**RAD18, E3 ubiquitin-protein ligase RAD18, Homo sapiens (entries 1 to 232 of 465)**

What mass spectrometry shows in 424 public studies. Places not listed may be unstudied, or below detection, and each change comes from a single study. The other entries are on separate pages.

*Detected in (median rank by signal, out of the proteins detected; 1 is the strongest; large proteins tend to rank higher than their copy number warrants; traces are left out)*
KM12 cells — no. 470 of 6700 (1 study)
K029A cells — no. 760 of 6300 (1 study)
MAST109 cells — no. 1100 of 8700 (1 study)
prostate cancer cells — no. 1100 of 9600 (1 study)
saliva — no. 450 of 1000 (1 study)
Mast97 cells — no. 1400 of 8700 (1 study)
CD4+ T cells — no. 1600 of 7700 (1 study)
MelJuSo cells — no. 1500 of 6700 (1 study)
KCNR cells — no. 1900 of 8700 (1 study)
OVCAR-8 cells — no. 1700 of 6600 (1 study)
JHOC-5 cells — no. 1700 of 6900 (2 studies, 1300 to 2200)
SNU-C5 cells (Homo sapiens with Escherichia coli) — no. 2000 of 9100 (1 study)
T-ALL cells — no. 1900 of 7500 (1 study)
Flp-In T-REx 293 cells — no. 2000 of 8300 (1 study)
SNU-C5 cells — no. 2100 of 8000 (1 study)
embryoid bodies — no. 2000 of 7200 (1 study)
SK-MEL-239 cells — no. 1600 of 4700 (1 study)
VL-17A cells — no. 1900 of 6100 (1 study)
RKO cells — no. 2000 of 7000 (5 studies, 1100 to 2900)
colorectal tumor — no. 2400 of 10000 (1 study)
MEL202 R625G-DEG cells — no. 2200 of 7900 (1 study)
CHME3 cells — no. 1600 of 3800 (1 study)
SUM159PT cells — no. 2200 of 6800 (2 studies, 1900 to 2400)
HL-60 cells — no. 2000 of 5600 (2 studies, 1600 to 2300)
Caki-1 cells — no. 1500 of 3400 (1 study)
NALM-6 cells — no. 2400 of 8100 (1 study)
A549 cells (Homo sapiens with Simian adenovirus Y25 with Severe acute respiratory syndrome coronavirus 2) — no. 2200 of 6400 (1 study)
cancer cell lines — no. 2400 of 7300 (1 study)
iPSC-derived astrocytes — no. 2300 of 6900 (2 studies, 1800 to 2900)
U1 cells (Homo sapiens with Human immunodeficiency virus 1) — no. 2300 of 6400 (1 study)
glioblastoma cells — no. 2500 of 7200 (3 studies, 1900 to 2500)
MM.1S cells — no. 2400 of 6800 (5 studies, 470 to 3900)
Huh7 cells (Homo sapiens with MERS coronavirus) — no. 2400 of 6900 (1 study)
TIG-3 cells — no. 2400 of 6700 (1 study)
SK-MEL-147 cells — no. 2600 of 8000 (1 study)
Flp-In 293 cells — no. 2600 of 7700 (1 study)
SCC13 cells — no. 2000 of 4400 (1 study)
Jurkat cells — no. 2500 of 6700 (12 studies, middle half 1800 to 3500)
MFM223 and MDA-MB-231 cells — no. 2600 of 6900 (1 study)
Huh7 cells (Homo sapiens with Severe acute respiratory syndrome coronavirus 2) — no. 2700 of 7600 (1 study)
OECM-1 cells — no. 2500 of 6700 (1 study)
HT-1080 cells — no. 2900 of 8500 (2 studies, 2700 to 3100)
A375 cells — no. 2500 of 6200 (9 studies, middle half 2000 to 2800)
A549-ACE2 cells — no. 2400 of 5700 (2 studies, 2100 to 2700)
OCI cells — no. 1700 of 2900 (1 study)
mobilized peripheral blood CD34+ cells — no. 2900 of 8300 (1 study)
T47D cells — no. 2300 of 5300 (2 studies, 2300 to 2400)
U937 cells — no. 2500 of 6100 (4 studies, 2200 to 2800)
T-REx-293 cells — no. 2700 of 7100 (2 studies, 2400 to 3000)
A549-ACE2 cells (Homo sapiens with Severe acute respiratory syndrome coronavirus 2) — no. 2300 of 5200 (3 studies, 1900 to 2700)
LS180 cells — no. 3400 of 11000 (1 study)
K562 cells — no. 2700 of 6900 (16 studies, middle half 2200 to 3700)
293T cells (Homo sapiens with Severe acute respiratory syndrome coronavirus 2) — no. 2800 of 7600 (1 study)
293T cells — no. 2900 of 7600 (1 study)
1321N1 cells — no. 3400 of 11000 (1 study)
H4 cells — no. 2400 of 5100 (1 study)
HAP1 cells — no. 2800 of 7100 (9 studies, middle half 2700 to 3700)
ES-2 cells — no. 2300 of 4800 (1 study)
HEK293T cells — no. 2600 of 6000 (32 studies, middle half 2200 to 3000)
glioma stem cells — no. 3100 of 8500 (2 studies, 2700 to 3600)
SK-MEL-2 cells — no. 2800 of 6600 (1 study)
KG-1 cells — no. 2700 of 6000 (1 study)
22Rv1 cells — no. 2700 of 6000 (5 studies, 2100 to 3600)
BT-549 cells — no. 2400 of 4800 (1 study)
NB1 cells — no. 3200 of 8300 (2 studies, 2700 to 3700)
MOLT-4 cells — no. 2600 of 5600 (2 studies, 2400 to 2800)
fibroblasts — no. 3100 of 7600 (1 study)
VCaP cells — no. 2800 of 6300 (2 studies, 1600 to 4000)
D283 Med cells — no. 3500 of 9600 (1 study)
Huh7 cells (Homo sapiens with SARS coronavirus) — no. 2900 of 6500 (1 study)
BT-20 cells — no. 3200 of 8100 (1 study)
1BR3-hTERT cells — no. 3100 of 7400 (1 study)
MDA-MB-231 cells — no. 2900 of 6400 (13 studies, middle half 2200 to 4100)
melanoma cells — no. 3200 of 7400 (1 study)
vertebra — no. 2800 of 5700 (1 study)
TEX cells — no. 3000 of 6800 (1 study)
BLM cells — no. 3200 of 7700 (1 study)
HaCaT cells (Homo sapiens with Human alphaherpesvirus 1) — no. 2800 of 5800 (1 study)
PC-3 cells — no. 3200 of 7500 (4 studies, 2700 to 4000)
iPSC-derived cardiac cells — no. 3100 of 6800 (1 study)
MDA-MB-231-LM2 cells — no. 2800 of 5600 (1 study)
HEL92.1.7 cells — no. 2900 of 5800 (1 study)
SNU-387 cells — no. 3000 of 6300 (2 studies, 2800 to 3200)
HCT116 cells — no. 3100 of 6700 (17 studies, middle half 2600 to 3700)
LPS141 cells — no. 3400 of 8200 (1 study)
JJN-3 cells — no. 3500 of 8400 (1 study)
SH-SY5Y cells — no. 3500 of 8400 (9 studies, middle half 3100 to 4500)
CCRF-CEM cells — no. 2300 of 3600 (1 study)
LS1034 cells — no. 3400 of 7900 (1 study)
Huh7 cells — no. 3300 of 7500 (8 studies, middle half 2800 to 3500)
HFFF-TERT fibroblasts (Homo sapiens with Human betaherpesvirus 5) — no. 3400 of 7800 (1 study)
RC-K8 cells — no. 3400 of 7800 (1 study)
Hs 578T cells — no. 2900 of 5500 (1 study)
U2OS cells — no. 3400 of 7500 (8 studies, middle half 2800 to 3800)
Burkitt lymphoma tumor — no. 2700 of 4900 (1 study)
RS4;11 cells — no. 3000 of 5800 (1 study)
LM2 cells — no. 3400 of 7400 (1 study)
THP-1 cells — no. 3000 of 5900 (7 studies, 1800 to 3700)
LM3 cells — no. 2900 of 5300 (1 study)
SW620 cells — no. 3400 of 7200 (1 study)
SIG-M5 cells — no. 3000 of 5800 (1 study)
HLE-B3 cells — no. 2700 of 4600 (1 study)
CD4+ CAR-T cells — no. 2900 of 5100 (1 study)
neural progenitor cells — no. 3500 of 7500 (2 studies, 3300 to 3700)
HMC3 cells — no. 3600 of 8100 (2 studies, 3300 to 4000)
colon organoids — no. 3500 of 7500 (1 study)
PEER cells — no. 2400 of 3400 (1 study)
cervical squamous cell carcinoma cells — no. 3200 of 6300 (1 study)
HEK293 cells — no. 3400 of 7100 (27 studies, middle half 2900 to 4000)
DLD-1 cells — no. 3900 of 8900 (3 studies, 1800 to 4900)
SD-1 cells — no. 3100 of 5700 (1 study)
induced pluripotent stem cells — no. 3600 of 7800 (10 studies, middle half 3200 to 3900)
OCI-Ly1 cells — no. 3600 of 7900 (1 study)
HepG2 cells — no. 3700 of 7900 (10 studies, middle half 3200 to 4300)
A549 cells — no. 3500 of 7300 (13 studies, middle half 3100 to 4900)
leukemic stem/progenitor cells — no. 3700 of 7800 (1 study)
OVCAR-3 cells — no. 3900 of 8700 (2 studies, 3400 to 4300)
skull — no. 3000 of 5100 (1 study)
embryonic stem cells — no. 3800 of 8100 (4 studies, 3100 to 4200)
H460 cells — no. 3400 of 6500 (1 study)
OV231 cells — no. 3600 of 7200 (1 study)
BT-474 cells — no. 3600 of 7300 (2 studies, 2600 to 4600)
A1847 cells — no. 2800 of 4400 (1 study)
trophectoderm-like cells — no. 4000 of 8600 (1 study)
JeKo-1 cells — no. 3200 of 5500 (1 study)
OCI-AML2 cells — no. 3100 of 5200 (2 studies, 2300 to 4000)
pancreatic cancer cells — no. 3600 of 7000 (2 studies, 3100 to 4200)
MCF-7 cells — no. 3900 of 7800 (10 studies, middle half 3500 to 4600)
IGROV1 cells — no. 3100 of 5200 (1 study)
NCI-H1568 cells — no. 3700 of 7200 (1 study)
A375R cells — no. 3300 of 5600 (1 study)
SKM-1 cells — no. 3400 of 6000 (1 study)
SK-MEL-28 cells — no. 4600 of 11000 (1 study)
NB4 cells — no. 3400 of 6000 (1 study)
143B cells — no. 3000 of 4500 (1 study)
mammary epithelial and breast cancer cell lines — no. 2900 of 4300 (1 study)
PLB-985 cells — no. 3400 of 5900 (1 study)
EGI-1 cells — no. 3400 of 5800 (1 study)
SK-N-BE(2) cells — no. 3900 of 7600 (1 study)
HEK293T cells (Homo sapiens with Severe acute respiratory syndrome coronavirus 2) — no. 3300 of 5200 (1 study)
PEO1 cells — no. 3600 of 6300 (1 study)
neural stem cells — no. 4100 of 8400 (2 studies, 3900 to 4400)
T24 cells — no. 4000 of 7700 (2 studies, 2300 to 5700)
KG-1a cells — no. 3500 of 6000 (1 study)
PL-21 cells — no. 3400 of 5700 (1 study)
GP2d cells — no. 3600 of 6200 (1 study)
HPAC cells — no. 3600 of 6100 (1 study)
HEK293 Flp-In cells — no. 4200 of 8400 (1 study)
T2 cells — no. 3100 of 4700 (1 study)
KBM-7 cells — no. 4000 of 7500 (1 study)
QBI-293 cells — no. 3800 of 7000 (1 study)
NCI-H929 cells — no. 4200 of 8500 (1 study)
urothelial cells (Homo sapiens with BK polyomavirus) — no. 4000 of 7500 (1 study)
SW1990 cells — no. 3900 of 7000 (1 study)
GAMG cells — no. 4000 of 7400 (1 study)
SW480 cells — no. 3800 of 6700 (6 studies, 2200 to 4600)
SEM cells — no. 4200 of 8100 (1 study)
OCI-AML3 cells — no. 3600 of 6000 (1 study)
OCI-AML5 cells — no. 3600 of 5900 (1 study)
A549 cells (Homo sapiens with Influenza A virus) — no. 4400 of 8800 (2 studies, 2900 to 6000)
Ramos cells — no. 3500 of 5500 (2 studies, 3000 to 4000)
ML-2 cells — no. 3600 of 5800 (1 study)
NCI-H1975 cells — no. 4200 of 7900 (1 study)
renal proximal tubular epithelial cells (Homo sapiens with BK polyomavirus) — no. 4100 of 7500 (1 study)
urothelial cells — no. 4100 of 7500 (1 study)
HT-29 cells — no. 4300 of 8300 (4 studies, 3200 to 5400)
cultured cancer cells — no. 4400 of 8300 (1 study)
Kasumi-1 cells — no. 3400 of 5000 (2 studies, 2700 to 4100)
Panc 10.05 cells — no. 3500 of 5500 (1 study)
HUVEC-CS cells — no. 3700 of 5900 (1 study)
lymphoma cell lines — no. 4600 of 9100 (1 study)
foreskin fibroblasts — no. 4100 of 7200 (1 study)
colon cancer cells — no. 3800 of 6100 (1 study)
A431 cells — no. 4300 of 8000 (2 studies, 4100 to 4500)
LP-1 cells — no. 4400 of 8100 (1 study)
A549-hACE2 cells (Homo sapiens with Severe acute respiratory syndrome coronavirus 2) — no. 4000 of 6700 (1 study)
PANC-1 cells — no. 4200 of 7200 (4 studies, 2400 to 5900)
SW1463 cells — no. 4500 of 8600 (1 study)
MD55A3 cells — no. 4300 of 7700 (1 study)
OE33 cells — no. 3700 of 5500 (1 study)
iPSC-derived midbrain progenitor cells — no. 4100 of 6700 (1 study)
cultured breast cell line — no. 4200 of 6900 (1 study)
UT-7 cells — no. 3800 of 5900 (1 study)
T cells — no. 3700 of 5400 (1 study)
EOL-1 cells — no. 3900 of 5900 (1 study)
hTERT RPE-1 cells — no. 4500 of 7800 (2 studies, 4100 to 4800)
tumor pericytes — no. 3800 of 5600 (1 study)
renal proximal tubular epithelial cells — no. 4400 of 7500 (1 study)
A549-hACE2 cells — no. 4200 of 6700 (1 study)
BE(2)-C cells — no. 4400 of 7400 (1 study)
iPSC-derived cardiomyocytes — no. 4700 of 8600 (2 studies, 4100 to 5400)
gastric cancer cell lines — no. 4500 of 7500 (1 study)
colorectal cancer organoids — no. 4100 of 6200 (1 study)
Mono-Mac-6 cells — no. 4000 of 6000 (1 study)
AsPC-1 cells — no. 4300 of 6700 (1 study)
pluripotent stem cells — no. 3900 of 5600 (1 study)
MV4-11 cells — no. 4800 of 8400 (2 studies, 4600 to 5000)
GSC456 glioblastoma stem cells — no. 4400 of 7000 (1 study)
HaCaT cells — no. 4900 of 8400 (3 studies, 2700 to 6400)
ME-1 cells — no. 4000 of 5800 (1 study)
MIA PaCa-2 cells — no. 4700 of 7800 (2 studies, 4300 to 5100)
BJ-5ta cells — no. 4300 of 6400 (1 study)
A2780 cells — no. 4600 of 7300 (3 studies, 3100 to 4900)
OV81.2 cells — no. 4600 of 7200 (1 study)
KM12C cells — no. 4600 of 6800 (1 study)
giant cell tumor of bone cells — no. 4700 of 7000 (1 study)
fibroblasts (Homo sapiens with Human betaherpesvirus 5) — no. 4700 of 6900 (1 study)
osteosarcoma cells — no. 4800 of 7100 (1 study)
MDA-MB-468 cells — no. 6000 of 11000 (1 study)
LNCaP cells — no. 5100 of 7700 (2 studies, 4600 to 5600)
HMy2.C1R cells — no. 5200 of 7700 (1 study)
Merkel cell carcinoma xenograft tumor (Homo sapiens with Mus musculus) — no. 6100 of 11000 (1 study)
OPM-2 cells — no. 5300 of 8100 (1 study)
NCI-H2030 cells — no. 5300 of 7900 (1 study)

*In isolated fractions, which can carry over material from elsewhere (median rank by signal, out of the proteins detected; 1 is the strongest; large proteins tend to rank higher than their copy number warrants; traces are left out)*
Huh7 cells, nucleus — no. 660 of 4200 (1 study)
HEK293F cells, nucleus — no. 1100 of 5100 (1 study)
virions (Zaire ebolavirus with Homo sapiens) — no. 990 of 3300 (1 study)
fibroblasts, nucleus — no. 1400 of 6600 (1 study)
fibroblasts, nucleus (Homo sapiens with Murine respirovirus) — no. 1500 of 6600 (1 study)
HEK293T cells, microsomes — no. 1700 of 5600 (1 study)

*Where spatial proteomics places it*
nucleus — NCI-H1568 cells, NCI-H1975 cells, NCI-H2009 cells, NCI-H727 cells, Flp-In 293 cells
nucleosol — HCC827 cells, MCF7 cells, NCI-H322 cells

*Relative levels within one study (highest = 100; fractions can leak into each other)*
prostate cancer cell lines 100, esophagus cancer cell lines 86, bone cancer cell lines 83, endometrium cancer cell lines 79, down to thyroid cancer cells 33
HCC1937 cells 100, HCC1954 cells 89, BT-549 cells 76, LCC2 cells 69, down to HCC70 cells 36
BT-20 cells 100, CAL-51 cells 77, HCC38 cells 69, SUM149PT cells 65, down to HCC1419 cells 47
induced pluripotent stem cells 100, embryoid bodies 97, foreskin fibroblasts 38
RKO cells 100, induced pluripotent stem cells 40, HT-29 cells 32
Caki-1 cells 100, A-498 cells 17
U-937 cells 100, KG-1 cells 69, HEL92.1.7 cells 57, RS4;11 cells 55, down to MOLM-13 cells 15
Jurkat cells 100, HEK293T cells 89, CAL-33 cells 48, SK-N-AS cells 36
SK-MEL-147 cells 100, SK-MEL-2 cells 91, Jurkat cells 90, BLM cells 68, down to NCI-H2030 cells 21
JHOC-5 cells 100, ES-2 cells 41, SK-OV-3 cells 26, IGROV1 cells 25, down to CaOV3 cells 21